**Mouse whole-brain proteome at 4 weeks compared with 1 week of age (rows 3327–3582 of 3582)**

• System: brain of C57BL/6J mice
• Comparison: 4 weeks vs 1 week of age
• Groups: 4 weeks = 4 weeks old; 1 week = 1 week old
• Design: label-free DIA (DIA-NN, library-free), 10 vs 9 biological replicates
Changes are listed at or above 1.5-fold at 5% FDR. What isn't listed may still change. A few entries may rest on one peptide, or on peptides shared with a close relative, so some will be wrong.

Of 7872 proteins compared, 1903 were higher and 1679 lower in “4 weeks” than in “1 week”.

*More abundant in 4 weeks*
Gene	Accession	Protein	Fold change
Rdh14	Q9ERI6	Retinol dehydrogenase 14	1.6×
Poglut1	Q8BYB9	Protein O-glucosyltransferase 1	1.6×
Selenbp1	P17563	Methanethiol oxidase	1.6×
Hadh	Q61425	Hydroxyacyl-coenzyme A dehydrogenase, mitochondrial	1.6×
Hsd17b11	Q9EQ06	Estradiol 17-beta-dehydrogenase 11	1.6×
Timm13	P62075	Mitochondrial import inner membrane translocase subunit Tim13	1.6×
Sccpdh	Q8R127	Saccharopine dehydrogenase-like oxidoreductase	1.6×
Dync2i1	Q8C761	Cytoplasmic dynein 2 intermediate chain 1	1.6×
N4bp2	F8VQG7	NEDD4-binding protein 2	1.6×
Esyt1	Q3U7R1	Extended synaptotagmin-1	1.6×
Mix23	Q8R3Q6	Protein MIX23	1.6×
Nisch	Q80TM9	Nischarin	1.6×
Q8WUR0	Q8WUR0	Protein C19orf12 homolog	1.6×
Diras1	Q91Z61	GTP-binding protein Di-Ras1	1.6×
Plekha5	E9Q6H8	Pleckstrin homology domain-containing, family A member 5	1.6×
Dkk3	Q9QUN9	Dickkopf-related protein 3	1.6×
Dffa	O54786	DNA fragmentation factor subunit alpha	1.6×
Cox4i2	Q91W29	Cytochrome c oxidase subunit 4 isoform 2, mitochondrial	1.6×
Dlg3	P70175	Disks large homolog 3	1.6×
Caskin1	Q6P9K8	Caskin-1	1.6×
Ppp1r16a	Q923M0	Protein phosphatase 1 regulatory subunit 16A	1.6×
Anxa6	P14824	Annexin A6	1.6×
Fmnl1	Q9JL26	Formin-like protein 1	1.6×
Zdhhc20	Q5Y5T1	Palmitoyltransferase ZDHHC20	1.6×
Mpdz	Q8VBX6	Multiple PDZ domain protein	1.6×
C1qbp	O35658	Complement component 1 Q subcomponent-binding protein, mitochondrial	1.6×
Supv3l1	Q80YD1	ATP-dependent RNA helicase SUPV3L1, mitochondrial	1.6×
Mras	O08989	Ras-related protein M-Ras	1.6×
Btla	Q7TSA3	B- and T-lymphocyte attenuator	1.6×
Cisd2	Q9CQB5	CDGSH iron-sulfur domain-containing protein 2	1.6×
Spred3	Q6P6N5	Sprouty-related, EVH1 domain-containing protein 3	1.6×
Rtn3	Q9ES97	Reticulon-3	1.6×
Utp25	Q8BTT6	U3 small nucleolar RNA-associated protein 25 homolog	1.6×
Fam98c	E9PYD1	Family with sequence similarity 98, member C	1.6×
Lcp1	Q61233	Plastin-2	1.6×
Camkk2	Q8C078	Calcium/calmodulin-dependent protein kinase kinase 2	1.6×
Fdxr	Q61578	NADPH:adrenodoxin oxidoreductase, mitochondrial	1.6×
Cav2	Q9WVC3	Caveolin-2	1.6×
Arf6	P62331	ADP-ribosylation factor 6	1.6×
Lzts3	A2AHG0	Leucine zipper putative tumor suppressor 3	1.6×
Lamb2	Q61292	Laminin subunit beta-2	1.6×
Septin3	Q9Z1S5	Neuronal-specific septin-3	1.6×
Rhot1	Q8BG51	Mitochondrial Rho GTPase 1	1.6×
Cyfip1	Q7TMB8	Cytoplasmic FMR1-interacting protein 1	1.6×
Elovl1	Q9JLJ5	Very long chain fatty acid elongase 1	1.6×
Cacna2d3	Q9Z1L5	Voltage-dependent calcium channel subunit alpha-2/delta-3	1.6×
Wdr45	Q91VM3	WD repeat domain phosphoinositide-interacting protein 4	1.6×
1700010I14Rik	Q7TPG0	GI:13385330	1.6×
Cyct	P00015	Cytochrome c, testis-specific	1.6×
Rab39b	Q8BHC1	Ras-related protein Rab-39B	1.6×
Slc6a4	Q60857	Sodium-dependent serotonin transporter	1.6×
Txnrd2	Q9JLT4	Thioredoxin reductase 2, mitochondrial	1.6×
Aamdc	Q8R0P4	Mth938 domain-containing protein	1.6×
Cox20	Q9D7J4	Cytochrome c oxidase assembly protein COX20, mitochondrial	1.6×
Cbr4	Q91VT4	3-oxoacyl-[acyl-carrier-protein] reductase	1.6×
Arfip2	Q8K221	Arfaptin-2	1.6×
Fbxo41	Q6NS60	F-box only protein 41	1.6×
Ngef	Q8CHT1	Ephexin-1	1.6×
Gca	Q8VC88	Grancalcin	1.6×
Ndufaf2	Q59J78	NADH dehydrogenase [ubiquinone] 1 alpha subcomplex assembly factor 2	1.6×
Kcnd2	Q9Z0V2	A-type voltage-gated potassium channel KCND2	1.6×
Nit1	Q8VDK1	Deaminated glutathione amidase	1.6×
Abhd6	Q8R2Y0	Monoacylglycerol lipase ABHD6	1.6×
Ap3m2	Q8R2R9	AP-3 complex subunit mu-2	1.6×
TCAIM	Q66JZ4	T-cell activation inhibitor, mitochondrial	1.6×
Oxct1	Q9D0K2	Succinyl-CoA:3-ketoacid coenzyme A transferase 1, mitochondrial	1.6×
Gas7	Q60780	Growth arrest-specific protein 7	1.6×
Apmap	Q9D7N9	Adipocyte plasma membrane-associated protein	1.6×
Negr1	Q80Z24	Neuronal growth regulator 1	1.6×
Mat2b	Q99LB6	Methionine adenosyltransferase 2 subunit beta	1.6×
Q8VE95	Q8VE95	UPF0598 protein C8orf82 homolog	1.6×
Serpinb9	O08797	Leukocyte elastase inhibitor	1.6×
Dhdh	Q9DBB8	Trans-1,2-dihydrobenzene-1,2-diol dehydrogenase	1.6×
Gldc	Q91W43	Glycine dehydrogenase (decarboxylating), mitochondrial	1.6×
Pde4d	Q01063	3',5'-cyclic-AMP phosphodiesterase 4D	1.6×
Lzts1	P60853	Leucine zipper putative tumor suppressor 1	1.6×
Gmppb	Q8BTZ7	Mannose-1-phosphate guanylyltransferase catalytic subunit beta	1.6×
P33monox	Q9DBN4	Putative monooxygenase p33MONOX	1.6×
Pakap	O54931	PALM2-AKAP2 fusion protein	1.6×
Kank2	Q8BX02	KN motif and ankyrin repeat domain-containing protein 2	1.6×
Sh3gl3	Q62421	Endophilin-A3	1.6×
Mtfr1l	Q9CWE0	Mitochondrial fission regulator 1-like	1.6×
Inpp4b	Q6P1Y8	Type II inositol 3,4-bisphosphate 4-phosphatase	1.6×
Dgat1	Q9Z2A7	Diacylglycerol O-acyltransferase 1	1.6×
Cacnb1	Q8R3Z5	Voltage-dependent L-type calcium channel subunit beta-1	1.6×
Tpm1	P58771	Tropomyosin alpha-1 chain	1.6×
Rgs20	Q9QZB1	Regulator of G-protein signaling 20	1.6×
Flad1	Q8R123	FAD synthase	1.6×
Bltp3b	A2RSJ4	Bridge-like lipid transfer protein family member 3B	1.6×
F13b	Q07968	Coagulation factor XIII B chain	1.6×
Rab11fip5	Q8R361	Rab11 family-interacting protein 5	1.6×
P2rx7	Q9Z1M0	P2X purinoceptor 7	1.6×
Smad3	Q8BUN5	Mothers against decapentaplegic homolog 3	1.6×
Dtna	Q9D2N4	Dystrobrevin alpha	1.6×
Ca10	P61215	Carbonic anhydrase-related protein 10	1.6×
Pgs1	Q8BHF7	CDP-diacylglycerol--glycerol-3-phosphate 3-phosphatidyltransferase, mitochondrial	1.6×
Rnf170	Q8CBG9	E3 ubiquitin-protein ligase RNF170	1.6×
Nrcam	Q810U4	Neuronal cell adhesion molecule	1.6×
Chgb	P16014	Secretogranin-1	1.6×
Rap1gap	A2ALS5	Rap1 GTPase-activating protein 1	1.6×
Alyref2	Q9JJW6	Aly/REF export factor 2	1.6×
Lrrc4	Q99PH1	Leucine-rich repeat-containing protein 4	1.6×
Acadvl	P50544	Very long-chain specific acyl-CoA dehydrogenase, mitochondrial	1.6×
Camk2g	Q923T9	Calcium/calmodulin-dependent protein kinase type II subunit gamma	1.6×
Cdh10	P70408	Cadherin-10	1.6×
Aldoart2	A6ZI47	Fructose-bisphosphate aldolase	1.6×
Nme3	Q9WV85	Nucleoside diphosphate kinase 3	1.6×
Atp1b3	P97370	Sodium/potassium-transporting ATPase subunit beta-3	1.6×
Spg7	Q3ULF4	Mitochondrial inner membrane m-AAA protease component paraplegin	1.6×
Armc1	Q9D7A8	Armadillo repeat-containing protein 1	1.6×
Atad5	Q4QY64	ATPase family AAA domain-containing protein 5	1.6×
Lrrc73	B2RWC4	Gm88 protein	1.6×
Cpt2	P52825	Carnitine O-palmitoyltransferase 2, mitochondrial	1.6×
Arhgef33	Q8BW86	Rho guanine nucleotide exchange factor 33	1.6×
Utrn	E9Q6R7	Utrophin	1.6×
Tpd52	Q62393	Tumor protein D52	1.6×
Flot1	O08917	Flotillin-1	1.6×
G6pc3	Q6NSQ9	Glucose-6-phosphatase 3	1.6×
Arfgef2	A2A5R2	Brefeldin A-inhibited guanine nucleotide-exchange protein 2	1.6×
Tbcel	Q8C5W3	Tubulin-specific chaperone cofactor E-like protein	1.6×
Aldh4a1	Q8CHT0	Delta-1-pyrroline-5-carboxylate dehydrogenase, mitochondrial	1.6×
Ppp5c	Q60676	Serine/threonine-protein phosphatase 5	1.6×
Mtres1	Q9CQF4	Mitochondrial transcription rescue factor 1	1.6×
Slc12a4	Q9JIS8	Solute carrier family 12 member 4	1.6×
Letmd1	Q924L1	LETM1 domain-containing protein 1	1.6×
Triap1	Q9D8Z2	TP53-regulated inhibitor of apoptosis 1	1.6×
Cd209g	D3Z5D4	CD209g antigen	1.6×
Crocc	Q8CJ40	Rootletin	1.6×
Ring1	O35730	E3 ubiquitin-protein ligase RING1	1.6×
Iqgap2	Q3UQ44	Ras GTPase-activating-like protein IQGAP2	1.6×
Itih5	Q8BJD1	Inter-alpha-trypsin inhibitor heavy chain H5	1.6×
Elmod1	Q3V1U8	ELMO domain-containing protein 1	1.6×
Pdgfrb	P05622	Platelet-derived growth factor receptor beta	1.6×
Kcnd3	Q9Z0V1	A-type voltage-gated potassium channel KCND3	1.6×
Fkbp1a	P26883	Peptidyl-prolyl cis-trans isomerase FKBP1A	1.6×
Rft1	Q8C3B8	Man(5)GlcNAc(2)-PP-dolichol translocation protein RFT1	1.5×
Sphk2	Q9JIA7	Sphingosine kinase 2	1.5×
Hras	Q61411	GTPase HRas	1.5×
Rps6ka4	Q9Z2B9	Ribosomal protein S6 kinase alpha-4	1.5×
Snx13	Q6PHS6	Sorting nexin-13	1.5×
Spata2	Q8K004	Spermatogenesis-associated protein 2	1.5×
Magi2	Q9WVQ1	Membrane-associated guanylate kinase, WW and PDZ domain-containing protein 2	1.5×
Nos1ap	Q9D3A8	Carboxyl-terminal PDZ ligand of neuronal nitric oxide synthase protein	1.5×
Bmpr1a	P36895	Bone morphogenetic protein receptor type-1A	1.5×
Sepsecs	Q6P6M7	O-phosphoseryl-tRNA(Sec) selenium transferase	1.5×
Limk1	P53668	LIM domain kinase 1	1.5×
Dock4	P59764	Dedicator of cytokinesis protein 4	1.5×
Tspan9	Q8BJU2	Tetraspanin-9	1.5×
Osbpl3	Q9DBS9	Oxysterol-binding protein-related protein 3	1.5×
Vmn2r97	K7N6Z2	Vomeronasal 2, receptor 97	1.5×
Abcd4	O89016	Lysosomal cobalamin transporter ABCD4	1.5×
Cbln1	Q9R171	Cerebellin-1	1.5×
Ak5	Q920P5	Adenylate kinase isoenzyme 5	1.5×
Phactr2	B1AVP0	Phosphatase and actin regulator	1.5×
Acp1	Q9D358	Low molecular weight phosphotyrosine protein phosphatase	1.5×
Pnkd	Q69ZP3	Probable thioesterase PNKD	1.5×
Usp35	M0QWN7	Ubiquitin-specific peptidase 35	1.5×
Slc38a3	Q9DCP2	Sodium-coupled neutral amino acid transporter 3	1.5×
Habp4	Q9JKS5	Intracellular hyaluronan-binding protein 4	1.5×
Vcan	Q62059	Versican core protein	1.5×
Tfam	P40630	Transcription factor A, mitochondrial	1.5×
Bdh1	Q80XN0	D-beta-hydroxybutyrate dehydrogenase, mitochondrial	1.5×
Adck1	Q9D0L4	AarF domain-containing protein kinase 1	1.5×
Camkv	Q3UHL1	CaM kinase-like vesicle-associated protein	1.5×
Nqo1	Q64669	NAD(P)H dehydrogenase [quinone] 1	1.5×
Acad9	Q8JZN5	Complex I assembly factor ACAD9, mitochondrial	1.5×
Map2k4	P47809	Dual specificity mitogen-activated protein kinase kinase 4	1.5×
Sult4a1	P63046	Sulfotransferase 4A1	1.5×
Gabarapl1	Q8R3R8	Gamma-aminobutyric acid receptor-associated protein-like 1	1.5×
Agk	Q9ESW4	Acylglycerol kinase, mitochondrial	1.5×
Tnk2	O54967	Activated CDC42 kinase 1	1.5×
Wdr24	Q8CFJ9	GATOR2 complex protein WDR24	1.5×
Serpinb6	Q60854	Serpin B6	1.5×
Ppp1r12a	Q9DBR7	Protein phosphatase 1 regulatory subunit 12A	1.5×
Cfap418	Q3UJP5	Cilia- and flagella-associated protein 418	1.5×
Enpp4	Q8BTJ4	Bis(5'-adenosyl)-triphosphatase enpp4	1.5×
Pygb	Q8CI94	Glycogen phosphorylase, brain form	1.5×
Hspa1a	Q61696	Heat shock 70 kDa protein 1A	1.5×
Cstb	Q62426	Cystatin-B	1.5×
Hspa9	P38647	Stress-70 protein, mitochondrial	1.5×
Vapb	Q9QY76	Vesicle-associated membrane protein-associated protein B	1.5×
Dgkd	E9PUQ8	Diacylglycerol kinase delta	1.5×
Slc6a11	P31650	Sodium- and chloride-dependent GABA transporter 3	1.5×
Tns1	E9Q0S6	Tensin-1	1.5×
Camk1d	Q8BW96	Calcium/calmodulin-dependent protein kinase type 1D	1.5×
Dhodh	O35435	Dihydroorotate dehydrogenase (quinone), mitochondrial	1.5×
Q8C3W1	Q8C3W1	Uncharacterized protein C1orf198 homolog	1.5×
Yars2	Q8BYL4	Tyrosine--tRNA ligase, mitochondrial	1.5×
Chrm3	Q9ERZ3	Muscarinic acetylcholine receptor M3	1.5×
Prrt1	O35449	Proline-rich transmembrane protein 1	1.5×
Pla2g6	P97819	85/88 kDa calcium-independent phospholipase A2	1.5×
Pdk1	Q8BFP9	[Pyruvate dehydrogenase (acetyl-transferring)] kinase isozyme 1, mitochondrial	1.5×
Amph	Q7TQF7	Amphiphysin	1.5×
Dnm1l	Q8K1M6	Dynamin-1-like protein	1.5×
Sox6	P40645	Transcription factor SOX-6	1.5×
Porcn	Q9JJJ7	Protein-serine O-palmitoleoyltransferase porcupine	1.5×
Shf	Q8CG80	SH2 domain-containing adapter protein F	1.5×
Gga3	Q8BMI3	ADP-ribosylation factor-binding protein GGA3	1.5×
Mansc4	Q3UU94	MANSC domain-containing protein 4	1.5×
Sirt5	Q8K2C6	NAD-dependent protein deacylase sirtuin-5, mitochondrial	1.5×
Kdm4a	Q8BW72	Lysine-specific demethylase 4A	1.5×
Fbxo6	Q9QZN4	F-box only protein 6	1.5×
Abcd2	Q61285	ATP-binding cassette sub-family D member 2	1.5×
Sphk1	Q8CI15	Sphingosine kinase 1	1.5×
Ppp1r3f	Q9JIG4	Protein phosphatase 1 regulatory subunit 3F	1.5×
Nrxn3	Q6P9K9	Neurexin-3	1.5×
Selenoo	Q9DBC0	Protein adenylyltransferase SelO, mitochondrial	1.5×
Nt5c	Q9JM14	5'(3')-deoxyribonucleotidase, cytosolic type	1.5×
Kcnq2	Q9Z351	Potassium voltage-gated channel subfamily KQT member 2	1.5×
Acot9	Q9R0X4	Acyl-coenzyme A thioesterase 9, mitochondrial	1.5×
Ttc39b	Q8BYY4	Tetratricopeptide repeat protein 39B	1.5×
Fkbp2	P45878	Peptidyl-prolyl cis-trans isomerase FKBP2	1.5×
Dip2b	Q3UH60	Disco-interacting protein 2 homolog B	1.5×
Rab1b	Q9D1G1	Ras-related protein Rab-1B	1.5×
Ppm1l	Q8BHN0	Protein phosphatase 1L	1.5×
Fam171b	Q14CH0	Protein FAM171B	1.5×
Irs2	P81122	Insulin receptor substrate 2	1.5×
Csnk1g2	Q8BVP5	Casein kinase I isoform gamma-2	1.5×
Rab8b	P61028	Ras-related protein Rab-8B	1.5×
Stk24	Q99KH8	Serine/threonine-protein kinase 24	1.5×
Sat2	Q6P8J2	Thialysine N-epsilon-acetyltransferase	1.5×
Wbp2	P97765	WW domain-binding protein 2	1.5×
Gabrb3	P63080	Gamma-aminobutyric acid receptor subunit beta-3	1.5×
Arsb	P50429	Arylsulfatase B	1.5×
Coa6	Q8BGD8	Cytochrome c oxidase assembly factor 6 homolog	1.5×
Lama1	P19137	Laminin subunit alpha-1	1.5×
Gnb1	P62874	Guanine nucleotide-binding protein G(I)/G(S)/G(T) subunit beta-1	1.5×
Sft2d1	Q5SSN7	Vesicle transport protein SFT2A	1.5×
Prim2	P33610	DNA primase large subunit	1.5×
Bcl2l1	Q64373	Bcl-2-like protein 1	1.5×

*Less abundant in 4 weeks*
Gene	Protein id	Protein name	Fold change
Map4	P27546	Microtubule-associated protein 4	1.5×
Psen1	P49769	Presenilin-1	1.5×
Rad21	Q61550	Double-strand-break repair protein rad21 homolog	1.5×
Ythdf1	P59326	YTH domain-containing family protein 1	1.5×
Ubl5	Q9EPV8	Ubiquitin-like protein 5	1.5×
Gne	Q91WG8	Bifunctional UDP-N-acetylglucosamine 2-epimerase/N-acetylmannosamine kinase	1.5×
Smarcd1	Q61466	SWI/SNF-related matrix-associated actin-dependent regulator of chromatin subfamily D member 1	1.5×
Rer1	Q9CQU3	Protein RER1	1.5×
Timp2	P25785	Metalloproteinase inhibitor 2	1.5×
G3bp2	P97379	Ras GTPase-activating protein-binding protein 2	1.5×
Shq1	Q7TMX5	Protein SHQ1 homolog	1.5×
Zmynd11	Q8R5C8	Zinc finger MYND domain-containing protein 11	1.5×
Nrbp1	Q99J45	Nuclear receptor-binding protein	1.5×
Prrc2b	Q7TPM1	Protein PRRC2B	1.5×
Hmbox1	Q8BJA3	Homeobox-containing protein 1	1.5×
Mex3d	Q3UE17	RNA-binding protein MEX3D	1.5×
Tpm4	Q6IRU2	Tropomyosin alpha-4 chain	1.5×
Appbp2	Q9DAX9	Amyloid protein-binding protein 2	1.5×
Csmd3	Q80T79	CUB and sushi domain-containing protein 3	1.5×
Afdn	Q9QZQ1	Afadin	1.5×
Rps5	P97461	Small ribosomal subunit protein uS7	1.5×
Man1a2	P39098	Mannosyl-oligosaccharide 1,2-alpha-mannosidase IB	1.5×
Hspbp1	Q99P31	Hsp70-binding protein 1	1.5×
Cpsf4	Q8BQZ5	Cleavage and polyadenylation specificity factor subunit 4	1.5×
Psmd7	P26516	26S proteasome non-ATPase regulatory subunit 7	1.5×
Slc16a7	O70451	Monocarboxylate transporter 2	1.5×